**ydaD (General stress protein 39), Bacillus subtilis**

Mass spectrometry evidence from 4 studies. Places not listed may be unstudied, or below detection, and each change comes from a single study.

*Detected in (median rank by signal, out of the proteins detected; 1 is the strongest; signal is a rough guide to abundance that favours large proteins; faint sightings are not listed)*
  pellicle biofilm — #980 of 2500 (1 study)
  cultured cells — #1100 of 2200 (1 study)

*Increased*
  Bacillus subtilis strain 168 (KM0) cells grown in mineral salt medium | 75 g/L surfactin (10 min) vs untreated | 24× (n=3)
  Bacillus subtilis PY79 wild-type cells | 3% ethanol (60 min) vs untreated | quantified only in WT ethanol (n=3)
  Bacillus subtilis PY79 cells with stop codons in rsbRA and rsbS and deletion of other stressosome components | 3% ethanol (60 min) vs untreated, in rsbRA/rsbS stop-codon strain | quantified only in Stop ethanol (n=3)
  Bacillus subtilis cultures grown in LB medium at 37 °C | 15 min at 54 °C vs before heat shock, wild type | 20× (n=3)
  Bacillus subtilis cultures grown in LB medium at 37 °C | 30 min at 54 °C vs before heat shock, wild type | 19× (n=3)
  Bacillus subtilis cultures grown in LB medium at 37 °C | 60 min at 54 °C vs before heat shock, wild type | 13× (n=3)
  Bacillus subtilis cultures grown in LB medium at 37 °C | 15 min at 54 °C vs before heat shock, ymcA deletion | 13× (n=3); this study has 2 more such comparisons
  Bacillus subtilis 168 cells grown in LB | transition phase vs late exponential phase, ymcA deletion | 13× (n=4)
  Bacillus subtilis 168 cells grown in LB | transition phase vs late exponential phase, (p)ppGpp0 mutant | 31× (n=4)
  Bacillus subtilis 168 cells grown in LB | transition phase vs late exponential phase, (p)ppGpp0 ymcA double mutant | quantified only in ppGpp0 ΔymcA transition (n=4)

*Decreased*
  pellicle biofilm of Bacillus subtilis NCIB 3610 | 20 h vs 8 h of biofilm growth | 7.2× (n=3)
  pellicle biofilm of Bacillus subtilis NCIB 3610 | 32 h vs 8 h of biofilm growth | 2.8× (n=3)